# NP_001231417 nucleobindin-1 precursor, Sus scrofa

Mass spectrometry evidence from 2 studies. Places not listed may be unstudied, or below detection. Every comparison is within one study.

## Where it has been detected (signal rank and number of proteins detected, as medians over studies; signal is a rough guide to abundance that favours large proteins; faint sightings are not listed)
- adenohypophysis; rank 65 of 2600 (1 study)
- liver; rank 640 of 1500 (1 study)

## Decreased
- adenohypophysis of 6-month-old pigs; GHR knockout vs wild type: 1.5× (n=4)